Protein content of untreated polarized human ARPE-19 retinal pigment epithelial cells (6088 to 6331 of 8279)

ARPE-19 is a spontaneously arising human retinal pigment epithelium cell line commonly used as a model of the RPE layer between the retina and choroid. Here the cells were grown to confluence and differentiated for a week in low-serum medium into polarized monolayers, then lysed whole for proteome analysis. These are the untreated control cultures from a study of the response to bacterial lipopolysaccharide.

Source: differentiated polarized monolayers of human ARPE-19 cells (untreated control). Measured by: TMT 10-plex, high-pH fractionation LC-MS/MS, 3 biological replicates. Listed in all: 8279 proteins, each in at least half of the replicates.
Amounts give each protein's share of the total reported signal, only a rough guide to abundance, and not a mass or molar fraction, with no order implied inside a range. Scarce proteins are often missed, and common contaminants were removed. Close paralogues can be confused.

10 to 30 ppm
Gene,Protein
ABCA1,Phospholipid-transporting ATPase ABCA1
ABI2,Abl interactor 2
ACYP2,Acylphosphatase-2
ADAMTS15,A disintegrin and metalloproteinase with thrombospondin motifs 15
ADAMTSL3,ADAMTS-like protein 3
ADCY6,Adenylate cyclase type 6
ADGRE5,Adhesion G protein-coupled receptor E5
ADGRG1,Adhesion G-protein coupled receptor G1
ADGRL2,Adhesion G protein-coupled receptor L2
ANKRD52,Serine/threonine-protein phosphatase 6 regulatory ankyrin repeat subunit C
AP5M1,AP-5 complex subunit mu-1
APPBP2,Amyloid protein-binding protein 2
ARHGAP31,Rho GTPase-activating protein 31
ARHGEF10L,Rho guanine nucleotide exchange factor 10-like protein
ARHGEF17,Rho guanine nucleotide exchange factor 17
ASDURF,ASNSD1 upstream open reading frame protein
ASXL2,Putative Polycomb group protein ASXL2
ATAD2,ATPase family AAA domain-containing protein 2
ATG2B,Autophagy-related protein 2 homolog B
ATRAID,All-trans retinoic acid-induced differentiation factor
BACE1,Beta-secretase 1
BBS2,BBSome complex member BBS2
BNIP2,BCL2/adenovirus E1B 19 kDa protein-interacting protein 2
BRD9,Bromodomain-containing protein 9
C11orf98,Uncharacterized protein C11orf98
C1orf122,Uncharacterized protein C1orf122
C1R,Complement C1r subcomponent
C2orf43,UPF0554 protein C2orf43
C3,Complement C3
CASP7,Caspase-7
CBLB,E3 ubiquitin-protein ligase CBL-B
CBLL1,E3 ubiquitin-protein ligase Hakai
CD320,CD320 antigen
CDC42EP2,Cdc42 effector protein 2
CDCA8,Borealin
CDR2L,Cerebellar degeneration-related protein 2-like
CEP350,Centrosome-associated protein 350
CEP43,Centrosomal protein 43
CEP44,Centrosomal protein of 44 kDa
CERS5,Ceramide synthase 5
CETN3,Centrin-3
CHCHD5,Coiled-coil-helix-coiled-coil-helix domain-containing protein 5
CHD9,Chromodomain-helicase-DNA-binding protein 9
CHRDL1,Chordin-like protein 1
CIAO2A,Cytosolic iron-sulfur assembly component 2A
CMC1,COX assembly mitochondrial protein homolog
CMC4,Cx9C motif-containing protein 4
CNOT7,CCR4-NOT transcription complex subunit 7
COA5,Cytochrome c oxidase assembly factor 5
COL9A2,Collagen alpha-2(IX) chain
CORO1A,Coronin-1A
CPA4,Carboxypeptidase A4
CPEB2,Cytoplasmic polyadenylation element-binding protein 2
CPT1C,Palmitoyl thioesterase CPT1C
CRIPT,Cysteine-rich PDZ-binding protein
CRTC2,CREB-regulated transcription coactivator 2
CRTC3,CREB-regulated transcription coactivator 3
CTDSP2,Carboxy-terminal domain RNA polymerase II polypeptide A small phosphatase 2
CTSK,Cathepsin K
CXorf38,Uncharacterized protein CXorf38
CXXC5,CXXC-type zinc finger protein 5
DCTPP1,dCTP pyrophosphatase 1
DEPDC5,GATOR1 complex protein DEPDC5
DGKZ,Diacylglycerol kinase zeta
DPH1,2-(3-amino-3-carboxypropyl)histidine synthase subunit 1
DTNB,Dystrobrevin beta
DVL1,Segment polarity protein dishevelled homolog DVL-1
EFNA5,Ephrin-A5
ELOVL5,Very long chain fatty acid elongase 5
EMP3,Epithelial membrane protein 3
EPM2A,Laforin
ERCC6L,DNA excision repair protein ERCC-6-like
ETV6,Transcription factor ETV6
FBRS,Probable fibrosin-1
FBXO9,F-box only protein 9
FGD1,"FYVE, RhoGEF and PH domain-containing protein 1"
FOXJ2,Forkhead box protein J2
FURIN,Furin
FUT11,GDP-fucose protein O-fucosyltransferase 4
G6PC3,Glucose-6-phosphatase 3
GALT,Galactose-1-phosphate uridylyltransferase
GARRE1,Granule associated Rac and RHOG effector protein 1
GFOD2,Glucose-fructose oxidoreductase domain-containing protein 2
GNB1L,Guanine nucleotide-binding protein subunit beta-like protein 1
GPATCH4,G patch domain-containing protein 4
GPC6,Glypican-6
GTF2IRD2B,General transcription factor II-I repeat domain-containing protein 2B
HAUS4,HAUS augmin-like complex subunit 4
HAUS5,HAUS augmin-like complex subunit 5
HAUS8,HAUS augmin-like complex subunit 8
HBP1,HMG box-containing protein 1
HCFC2,Host cell factor 2
HPS1,BLOC-3 complex member HPS1
IFFO2,Intermediate filament family orphan 2
IMPACT,Protein IMPACT
IPO13,Importin-13
IRF2,Interferon regulatory factor 2
JADE1,Protein Jade-1
KANSL2,KAT8 regulatory NSL complex subunit 2
KAT2A,Histone acetyltransferase KAT2A
KBTBD2,Kelch repeat and BTB domain-containing protein 2
KBTBD4,Kelch repeat and BTB domain-containing protein 4
KDM1B,Lysine-specific histone demethylase 2
KIAA1143,Uncharacterized protein KIAA1143
KIFC3,Kinesin-like protein KIFC3
KLHL9,Kelch-like protein 9
LIN9,Protein lin-9 homolog
LRCH2,Leucine-rich repeat and calponin homology domain-containing protein 2
LRP12,Low-density lipoprotein receptor-related protein 12
LRRC20,Leucine-rich repeat-containing protein 20
LTV1,Protein LTV1 homolog
LYSMD3,LysM and putative peptidoglycan-binding domain-containing protein 3
MAD2L1BP,MAD2L1-binding protein
MAGI3,"Membrane-associated guanylate kinase, WW and PDZ domain-containing protein 3"
MCL1,Induced myeloid leukemia cell differentiation protein Mcl-1
MDFIC,MyoD family inhibitor domain-containing protein
MED30,Mediator of RNA polymerase II transcription subunit 30
MED31,Mediator of RNA polymerase II transcription subunit 31
MEIS1,Homeobox protein Meis1
MEX3C,RNA-binding E3 ubiquitin-protein ligase MEX3C
MPC2,Mitochondrial pyruvate carrier 2
MPV17,Protein Mpv17
MRPL55,Large ribosomal subunit protein mL55
MRPS33,Small ribosomal subunit protein mS33
MYH11,Myosin heavy chain 11 smooth muscle isoform
MZT2B,Mitotic-spindle organizing protein 2B
NACAD,NAC-alpha domain-containing protein 1
NCR3LG1,Natural cytotoxicity triggering receptor 3 ligand 1
NDUFAF1,"Complex I intermediate-associated protein 30, mitochondrial"
NEBL,Nebulette
NFKBIB,NF-kappa-B inhibitor beta
NIN,Ninein
NKAP,NF-kappa-B-activating protein
NMRAL1,NmrA-like family domain-containing protein 1
NPR2,Atrial natriuretic peptide receptor 2
NSMCE2,E3 SUMO-protein ligase NSE2
NUBP1,Cytosolic Fe-S cluster assembly factor NUBP1
NUDT1,Oxidized purine nucleoside triphosphate hydrolase
OSTF1,Osteoclast-stimulating factor 1
PDCD1LG2,Programmed cell death 1 ligand 2
PEX2,Peroxisome biogenesis factor 2
PEX26,Peroxisome assembly protein 26
PHC3,Polyhomeotic-like protein 3
PHLDA1,Pleckstrin homology-like domain family A member 1
PIGH,Phosphatidylinositol N-acetylglucosaminyltransferase subunit H
PIGN,GPI ethanolamine phosphate transferase 1
PLD5,Inactive phospholipase D5
PLEK2,Pleckstrin-2
PLEKHA3,Pleckstrin homology domain-containing family A member 3
PMEPA1,Protein TMEPAI
POLI,DNA polymerase iota
POLR1D,DNA-directed RNA polymerases I and III subunit RPAC2
PPP1R14B,Protein phosphatase 1 regulatory subunit 14B
PRMT9,Protein arginine N-methyltransferase 9
PRUNE1,Exopolyphosphatase PRUNE1
PSMG4,Proteasome assembly chaperone 4
PTEN,"Phosphatidylinositol 3,4,5-trisphosphate 3-phosphatase and dual-specificity protein phosphatase PTEN"
PTPRG,Receptor-type tyrosine-protein phosphatase gamma
PYGO2,Pygopus homolog 2
RAC2,Ras-related C3 botulinum toxin substrate 2
RAD17,Cell cycle checkpoint protein RAD17
RBM24,RNA-binding protein 24
RCC1L,RCC1-like G exchanging factor-like protein
REEP6,Receptor expression-enhancing protein 6
RFFL,E3 ubiquitin-protein ligase rififylin
RFK,Riboflavin kinase
RGL2,Ral guanine nucleotide dissociation stimulator-like 2
RIOK2,Serine/threonine-protein kinase RIO2
RIT1,GTP-binding protein Rit1
RNF113A,E3 ubiquitin-protein ligase RNF113A
RNF41,E3 ubiquitin-protein ligase NRDP1
ROR2,Tyrosine-protein kinase transmembrane receptor ROR2
RPAIN,RPA-interacting protein
RPUSD2,Pseudouridylate synthase RPUSD2
RRP36,Ribosomal RNA processing protein 36 homolog
RXYLT1,Ribitol-5-phosphate xylosyltransferase 1
SAMD1,Sterile alpha motif domain-containing protein 1
SAMD4A,Protein Smaug homolog 1
SAPCD2,Suppressor APC domain-containing protein 2
SC5D,Lathosterol oxidase
SCMH1,Polycomb protein SCMH1
SENP7,Sentrin-specific protease 7
SEPTIN6,Septin-6
SERPINB7,Serpin B7
SERPING1,Plasma protease C1 inhibitor
SETMAR,Histone-lysine N-methyltransferase SETMAR
SLC16A7,Monocarboxylate transporter 2
SLC25A44,Solute carrier family 25 member 44
SMCR8,Guanine nucleotide exchange protein SMCR8
SNTA1,Alpha-1-syntrophin
SNUPN,Snurportin-1
SREBF1,Sterol regulatory element-binding protein 1
SRXN1,Sulfiredoxin-1
STX17,Syntaxin-17
SYT11,Synaptotagmin-11
TAF2,Transcription initiation factor TFIID subunit 2
TBPL2,TATA box-binding protein-like 2
TCTN1,Tectonic-1
TCTN2,Tectonic-2
TDRP,Testis development-related protein
THAP12,52 kDa repressor of the inhibitor of the protein kinase
THTPA,Thiamine-triphosphatase
TMED8,Protein TMED8
TMEM168,Transmembrane protein 168
TMEM222,Transmembrane protein 222
TMEM70,"Transmembrane protein 70, mitochondrial"
TNRC18,Trinucleotide repeat-containing gene 18 protein
TNRC6A,Trinucleotide repeat-containing gene 6A protein
TPRG1L,Tumor protein p63-regulated gene 1-like protein
TRAF3IP2,E3 ubiquitin ligase TRAF3IP2
TRIM38,E3 ubiquitin-protein ligase TRIM38
TRIM44,Tripartite motif-containing protein 44
TRIM46,Tripartite motif-containing protein 46
TRMT61A,tRNA (adenine(58)-N(1))-methyltransferase catalytic subunit TRMT61A
TSC22D4,TSC22 domain family protein 4
TSPAN13,Tetraspanin-13
TSR3,18S rRNA aminocarboxypropyltransferase
TTC3,E3 ubiquitin-protein ligase TTC3
TTF2,Transcription termination factor 2
UBE2S,Ubiquitin-conjugating enzyme E2 S
ULK1,Serine/threonine-protein kinase ULK1
UNC119,Protein unc-119 homolog A
UNC93B1,Protein unc-93 homolog B1
UNKL,Putative E3 ubiquitin-protein ligase UNKL
UQCC4,Ubiquinol-cytochrome c reductase complex assembly factor 4
VPS54,Vacuolar protein sorting-associated protein 54
WDR24,GATOR2 complex protein WDR24
WDR45,WD repeat domain phosphoinositide-interacting protein 4
WRN,Bifunctional 3'-5' exonuclease/ATP-dependent helicase WRN
WWC3,Protein WWC3
XPNPEP3,Xaa-Pro aminopeptidase 3
XYLB,Xylulose kinase
ZER1,Protein zer-1 homolog
ZFP36L2,mRNA decay activator protein ZFP36L2
ZNF160,Zinc finger protein 160
ZNF217,Zinc finger protein 217
ZNF264,Zinc finger protein 264
ZNF316,Zinc finger protein 316
ZNF330,Zinc finger protein 330
ZNF444,Zinc finger protein 444
ZNF460,Zinc finger protein 460
ZNF768,Zinc finger protein 768
ZNG1B,Zinc-regulated GTPase metalloprotein activator 1B
ZSWIM8,Zinc finger SWIM domain-containing protein 8